Homo sapiens Translation initiation factor eIF2B subunit delta (EIF2B4) (entries 1 to 246 of 739)

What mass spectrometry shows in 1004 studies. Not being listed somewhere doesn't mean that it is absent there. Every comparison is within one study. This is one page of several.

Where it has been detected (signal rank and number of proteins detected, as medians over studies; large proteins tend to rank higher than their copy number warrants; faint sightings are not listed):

- D283 Med cells; #670 of 9600 (1 study)
- OVSAHO cells; #630 of 5000 (1 study)
- CaOV3 cells; #690 of 5000 (1 study)
- lymphoma cell lines; #1000 of 9100 (1 study)
- blastocyst; #820 of 5800 (1 study)
- ES-2 cells; #840 of 4800 (1 study)
- MFM223 and MDA-MB-231 cells; #1100 of 6900 (1 study)
- 1321N1 cells; #1300 of 11000 (1 study)
- PSN1 cells; #1300 of 8900 (1 study)
- KURAMOCHI cells; #990 of 5100 (1 study)
- NIH:OVCAR-3 cells; #980 of 4900 (1 study)
- adipocytes; #780 of 3000 (1 study)
- HEK293T cells (Homo sapiens with Human immunodeficiency virus 1); #400 of 800 (1 study)
- SCaBER cells; #1000 of 5400 (1 study)
- MO3.13 cells; #830 of 3200 (1 study)
- JHOC-5 cells; #1300 of 6900 (2 studies, 700 to 1800)
- RCC4 cells; #1200 of 6300 (1 study)
- Flp-In T-REx 293 cells; #1400 of 8300 (1 study)
- IGROV1 cells; #1100 of 5200 (1 study)
- bladder cancer cell lines; #1100 of 4900 (1 study)
- urothelial tumoroids; #990 of 3800 (1 study)
- pancreatic cancer cells; #1400 of 7000 (2 studies, 1100 to 1600)
- PC-3 cells; #1300 of 6400 (9 studies, middle half 1200 to 1600)
- prostate cancer organoids; #1400 of 7100 (1 study)
- blood; #970 of 3400 (1 study)
- SK-BR-3 cells; #1200 of 5600 (3 studies, 1200 to 1500)
- umbilical vein endothelial cells; #1300 of 5900 (3 studies, 870 to 2200)
- A2780 cells; #1500 of 7300 (3 studies, 880 to 2600)
- 293T cells; #1500 of 7600 (1 study)
- SK-MEL-28 cells; #1400 of 7000 (2 studies, 1300 to 1600)
- SK-N-BE(2) cells; #1400 of 6600 (2 studies, 1300 to 1500)
- embryoid bodies; #1500 of 7200 (1 study)
- 293T cells (Homo sapiens with Severe acute respiratory syndrome coronavirus 2); #1500 of 7600 (1 study)
- NCH82 cells; #880 of 2600 (1 study)
- Ramos cells; #1200 of 4500 (5 studies, 800 to 1200)
- cultured cancer cells; #1600 of 8300 (1 study)
- medulloblastoma tumor; #1600 of 8300 (1 study)
- OECM-1 cells; #1500 of 6700 (1 study)
- WaGa cells (Homo sapiens with Merkel cell polyomavirus); #1200 of 4200 (1 study)
- OV81.2 cells; #1500 of 7200 (1 study)
- liver sinusoidal endothelial cells; #1500 of 6800 (1 study)
- HL-60 cells; #1300 of 5500 (4 studies, 770 to 2200)
- THP-1 macrophages (Homo sapiens with Vaccinia virus); #1500 of 7200 (1 study)
- EA.hy926 cells; #1600 of 7900 (2 studies, 1600 to 1700)
- KCNR cells; #1700 of 8700 (1 study)
- SW1463 cells; #1700 of 8600 (1 study)
- testis; #1400 of 5700 (1 study)
- RC-K8 cells; #1700 of 7800 (1 study)
- KBM-7 cells; #1700 of 7500 (1 study)
- MEG-01 cells; #1600 of 7300 (2 studies, 1500 to 1800)
- OE33 cells; #1400 of 5500 (1 study)
- kidney tubular epithelial cells; #1900 of 9200 (1 study)
- placenta barrier model; #1600 of 7000 (1 study)
- aortic smooth muscle cells; #1400 of 5300 (1 study)
- prostate cancer cells; #1900 of 9600 (1 study)
- HEK293T cells (Homo sapiens with Human immunodeficiency virus 2); #560 of 820 (1 study)
- endothelial cells; #1300 of 4300 (1 study)
- KM12L4a cells; #1500 of 5600 (1 study)
- CHP-212 cells; #860 of 1900 (1 study)
- THP-1 cells (Homo sapiens with Semliki Forest virus); #1400 of 4900 (1 study)
- H460 cells; #1600 of 6500 (1 study)
- U2OS cells; #1400 of 5200 (18 studies, middle half 1000 to 1800)
- K562 cells; #1500 of 5900 (22 studies, middle half 1100 to 2000)
- trophectoderm-like cells; #1900 of 8600 (1 study)
- SK-N-BE(2) cells (Homo sapiens with Human alphaherpesvirus 3); #1500 of 5600 (1 study)
- HEL cells; #1500 of 5500 (1 study)
- epithelial cells; #1100 of 2900 (1 study)
- NCI-H929 cells; #1900 of 8500 (1 study)
- VCaP cells; #1600 of 6300 (2 studies, 1600 to 1700)
- Patu-T cells; #1100 of 2800 (1 study)
- BJ-5ta cells; #1700 of 6400 (1 study)
- enteroids; #1700 of 6300 (1 study)
- HCCLM3 cells; #1600 of 5800 (1 study)
- cardiac organoids; #1500 of 5200 (2 studies, 970 to 2100)
- SK-MEL-239 cells; #1400 of 4700 (1 study)
- NCI-H1568 cells; #1800 of 7200 (1 study)
- urothelial tumor cells; #1300 of 3700 (1 study)
- skin organoid epidermis; #1800 of 7100 (1 study)
- cervical squamous cell carcinoma cells; #1700 of 6300 (1 study)
- induced neurons; #1800 of 6700 (4 studies, 1500 to 2500)
- primary hepatocytes; #1600 of 5400 (2 studies, 1200 to 1900)
- Hs 578T cells; #1600 of 5600 (2 studies, 1300 to 1900)
- NB1 cells; #2000 of 8300 (2 studies, 1800 to 2100)
- GSC456 glioblastoma stem cells; #1800 of 7000 (1 study)
- RMG-1 cells; #1100 of 2500 (1 study)
- SW480 and SW620 cells; #1300 of 3700 (1 study)
- GAMG cells; #1800 of 7000 (2 studies, 1800 to 1900)
- SK-N-SH cells (Homo sapiens with Severe acute respiratory syndrome coronavirus 2); #1500 of 4600 (1 study)
- cortical organoids; #1500 of 4800 (3 studies, 1500 to 2600)
- MNT-1 cells; #1700 of 5800 (2 studies, 1400 to 1900)
- SK-N-BE(2)-C cells; #1500 of 4700 (1 study)
- PeTa cells; #1300 of 3700 (1 study)
- intestinal epithelial cell monolayers; #1600 of 5500 (1 study)
- TEX cells; #1800 of 6800 (1 study)
- organotypic epidermis; #1800 of 6700 (1 study)
- A673 cells; #1700 of 5900 (2 studies, 1500 to 1900)
- SUM159PT cells; #1700 of 5600 (5 studies, 910 to 2100)
- pancreatic β-like cell spheroids; #1100 of 2400 (1 study)
- lentoid bodies; #2100 of 8700 (1 study)
- U-87 MG cells; #1900 of 7400 (3 studies, 1200 to 2600)
- Ewing sarcoma cells; #1900 of 7300 (1 study)
- T-REx-293 cells; #1900 of 7100 (2 studies, 1700 to 2100)
- B-ALL cells; #970 of 1800 (1 study)
- COR-L24 cells; #2100 of 8500 (1 study)
- endometrium; #1400 of 4000 (1 study)
- HFFF2 cells (Homo sapiens with Human betaherpesvirus 5); #1900 of 6800 (1 study)
- foreskin fibroblasts; #1600 of 5100 (2 studies, 1400 to 1900)
- Huh7 cells; #2000 of 7500 (8 studies, middle half 1900 to 2200)
- 22Rv1 cells; #1700 of 5100 (6 studies, 1500 to 3400)
- LX-2 cells; #2000 of 7300 (2 studies, 1700 to 2300)
- MAST109 cells; #2200 of 8700 (1 study)
- jejunal enteroids; #1900 of 6700 (1 study)
- 92-1 cells; #1300 of 2900 (1 study)
- MCF7-TR cells; #1300 of 3100 (1 study)
- luminal progenitor cells; #1800 of 5800 (1 study)
- HBEC3-KT cells; #1600 of 4600 (1 study)
- MRC-5 cells; #1800 of 5900 (1 study)
- mesenchymal stem cells; #1800 of 6300 (3 studies, 1800 to 2300)
- MCF10A cells; #2000 of 7200 (5 studies, 1400 to 3900)
- H1299 cells; #2000 of 7300 (3 studies, 1300 to 2400)
- HEL92.1.7 cells; #1800 of 5800 (1 study)
- LNCaP cells; #1800 of 6100 (6 studies, 1600 to 2800)
- SH-SY5Y cells; #2000 of 7300 (14 studies, middle half 1800 to 2200)
- MRC-5 cells (Homo sapiens with Simian adenovirus Y25 with Severe acute respiratory syndrome coronavirus 2); #1800 of 5900 (1 study)
- QBI-293 cells; #2000 of 7000 (1 study)
- tumor; #1900 of 6200 (1 study)
- Huh7 cells (Homo sapiens with MERS coronavirus); #2000 of 6900 (1 study)
- bone marrow stromal stem cells; #1400 of 3700 (1 study)
- MIA PaCa-2 cells; #1700 of 5200 (7 studies, 1400 to 2500)
- LNCaP AI cells; #1900 of 6700 (1 study)
- T24 cells; #1900 of 6400 (2 studies, 1800 to 2000)
- THP-1 macrophages; #1600 of 4800 (9 studies, middle half 1300 to 2200)
- MKL-1 cells (Homo sapiens with Merkel cell polyomavirus); #1500 of 3900 (1 study)
- EBC-1 cells; #2000 of 7100 (1 study)
- pancreas; #1400 of 3600 (6 studies, 900 to 2900)
- UM-UC-3 cells; #1500 of 4100 (2 studies, 1500 to 1600)
- TT cells; #2200 of 8100 (1 study)
- bone marrow plasma cells; #1700 of 4900 (2 studies, 1200 to 2100)
- exocrine pancreas; #1800 of 5800 (2 studies, 1500 to 2100)
- K029A cells; #2000 of 6600 (1 study)
- microglia; #2100 of 7200 (1 study)
- hTERT RPE-1 cells; #2000 of 7100 (3 studies, 1800 to 2900)
- MDA-MB-231 cells; #1700 of 4700 (33 studies, middle half 1500 to 2000)
- Huh7 cells (Homo sapiens with Severe acute respiratory syndrome coronavirus 2); #1900 of 5900 (2 studies, 1800 to 2000)
- Mast97 cells; #2300 of 8700 (1 study)
- 451Lu cells; #1500 of 4000 (1 study)
- DAOY cells; #1900 of 5900 (2 studies, 1700 to 2100)
- HT-29 cells; #2100 of 7500 (5 studies, 1100 to 3000)
- brain microvascular endothelial cells; #1700 of 4900 (5 studies, 1500 to 2100)
- RPMI-8226 cells; #1900 of 6200 (2 studies)
- induced pluripotent stem cells; #2100 of 7300 (15 studies, middle half 2000 to 2700)
- MDA-MB-468 cells; #1800 of 5600 (5 studies, 1200 to 1900)
- A375R cells; #1800 of 5600 (1 study)
- JJN-3 cells; #2200 of 8400 (1 study)
- SW620 cells; #2000 of 6700 (4 studies, 1600 to 2500)
- adrenal gland; #1900 of 6300 (3 studies, 1900 to 2100)
- telencephalic organoids; #1900 of 5900 (1 study)
- articular chondrocytes; #2100 of 7200 (1 study)
- pericytes; #2000 of 6500 (1 study)
- B cells; #1700 of 4900 (2 studies, 650 to 2800)
- HFFF-TERT fibroblasts (Homo sapiens with Human betaherpesvirus 5); #2100 of 7000 (2 studies, 2000 to 2100)
- H4 cells; #1800 of 5100 (1 study)
- stratum corneum; #1500 of 3500 (1 study)
- CD34+ hematopoietic stem/progenitor cells; #2100 of 7000 (1 study)
- hCMEC/D3 cells; #1800 of 5500 (2 studies, 1200 to 2500)
- KG-1 cells; #1900 of 6000 (1 study)
- Huh1 cells; #1900 of 5900 (2 studies, 1800 to 2000)
- medulloblastoma; #2200 of 7700 (2 studies, 1500 to 2800)
- SKOV3-IP1 cells; #2000 of 6300 (1 study)
- U1 cells (Homo sapiens with Human immunodeficiency virus 1); #2000 of 6400 (1 study)
- embryonic stem cells; #2100 of 7200 (5 studies, 2100 to 2700)
- breast tumor; #1700 of 4600 (5 studies, 1400 to 3100)
- SW480 cells; #2100 of 6900 (7 studies, 1300 to 3400)
- KM12SM cells; #2000 of 6700 (1 study)
- HMy2.C1R cells; #2200 of 7700 (1 study)
- NT2-D1 cells; #1800 of 4800 (1 study)
- A549 cells (Homo sapiens with Simian adenovirus Y25 with Severe acute respiratory syndrome coronavirus 2); #2000 of 6400 (1 study)
- THP-1 cells; #1700 of 4400 (18 studies, middle half 1400 to 2300)
- KM12C cells; #2100 of 6800 (1 study)
- iPSC-derived neurons; #2100 of 6800 (6 studies, 1200 to 2900)
- brain endothelial cells; #2300 of 8500 (1 study)
- osteosarcoma cells; #2100 of 7100 (1 study)
- lung endothelial cells; #2400 of 8500 (1 study)
- Caco-2 cells; #1800 of 5200 (5 studies, 1500 to 3100)
- U937 cells; #1900 of 5800 (5 studies, 1700 to 2100)
- glioma stem cells; #2100 of 7000 (3 studies, 1400 to 2700)
- NCI-H838 cells; #1400 of 3100 (1 study)
- H4 neuroglioma cells; #1500 of 3500 (1 study)
- differentiated neural progenitor cells; #2000 of 5900 (1 study)
- iPSC-derived microglia; #2100 of 6700 (2 studies, 2000 to 2200)
- RKO cells; #1900 of 5200 (9 studies, middle half 1700 to 2300)
- triple-negative breast cancer cells; #1200 of 2300 (1 study)
- glioblastoma stem cells; #1500 of 3400 (1 study)
- Panc 10.05 cells; #1900 of 5500 (1 study)
- WM239A cells; #2200 of 7200 (1 study)
- CD8+ T cells; #1400 of 2800 (2 studies, 1100 to 1600)
- RD cells; #2300 of 7700 (2 studies, 1800 to 2800)
- OCI-Ly1 cells; #2300 of 7900 (1 study)
- limbal epithelial stem cells; #1700 of 4100 (1 study)
- JeKo-1 cells; #1900 of 5500 (1 study)
- HepG2 cells; #2000 of 6000 (20 studies, middle half 1900 to 2400)
- HEK293 cells; #2000 of 6000 (46 studies, middle half 1600 to 2500)
- DKFZ-BT40 cells; #2000 of 5600 (1 study)
- SET-2 cells; #2000 of 5900 (1 study)
- MV4-11 cells; #2100 of 6700 (5 studies, 1300 to 2400)
- LPS141 cells; #2400 of 8200 (1 study)
- CHLA-266 cells; #1400 of 2700 (1 study)
- HaCaT cells; #2400 of 8400 (3 studies, 2000 to 3100)
- GP2d cells; #2100 of 6200 (1 study)
- Merkel cell carcinoma xenograft tumor (Homo sapiens with Mus musculus); #2700 of 11000 (1 study)
- CD4+ T cells; #2300 of 7700 (3 studies, 1300 to 3500)
- lymphoblastoid cells; #1600 of 3600 (2 studies, 1500 to 1600)
- Kasumi-1 cells; #1900 of 5000 (2 studies, 1800 to 2000)
- melanoma; #2300 of 7300 (3 studies, 950 to 3500)
- iPSC-derived cardiomyocyte differentiation culture; #1800 of 4400 (1 study)
- kidney endothelial cells; #2400 of 8500 (1 study)
- Calu-3 cells (Homo sapiens with Severe acute respiratory syndrome coronavirus 2); #2300 of 7400 (4 studies, 1100 to 2900)
- bone marrow mesenchymal stromal cells; #2000 of 5800 (1 study)
- fibroblasts (Homo sapiens with human cytomegalovirus); #2200 of 6600 (1 study)
- pancreatic stroma; #1200 of 2000 (1 study)
- ERα-CALUX cells; #1800 of 4700 (1 study)
- HEK293T cells; #2000 of 5600 (39 studies, middle half 1700 to 2400)
- HPAF-II cells; #1900 of 4900 (1 study)
- patient-derived tumoroids; #2200 of 6600 (1 study)
- AML blasts; #2000 of 5800 (2 studies, 1100 to 2900)
- BLM cells; #2400 of 7700 (1 study)
- Panc-1 cells; #2200 of 6600 (5 studies, 1500 to 2500)
- BT-474 cells; #2100 of 5800 (4 studies, 1900 to 2400)
- neural progenitor cells; #2300 of 7300 (3 studies, 2000 to 2400)
- HAP1 cells; #2300 of 7100 (11 studies, middle half 1700 to 2600)
- UPMD2 cells; #1500 of 3200 (1 study)
- UT-7 cells; #2100 of 5900 (1 study)
- colon organoids; #2000 of 5400 (2 studies, 1900 to 2100)
- SK-MEL-147 cells; #2400 of 8000 (1 study)
- Jurkat cells; #2200 of 6500 (15 studies, middle half 1800 to 2600)
- hepatocytes; #1700 of 3800 (6 studies, 1200 to 2100)
- skin tumor; #2200 of 6500 (1 study)
- HPNE cells; #1900 of 4900 (1 study)
- neuroepithelial stem cells; #1600 of 3200 (1 study)
- OCI-AML2 cells; #2100 of 6100 (1 study)
- DLD-1 cells; #1800 of 4200 (8 studies, middle half 1600 to 2200)
- cardiac endothelial cells; #2500 of 8400 (1 study)
- PNT1A cells; #2000 of 5300 (1 study)
- cartilage chondrocytes; #1500 of 3100 (1 study)
- MOLM-13 cells; #2100 of 5800 (3 studies, 990 to 2200)
- UPMM2 cells; #1500 of 3000 (1 study)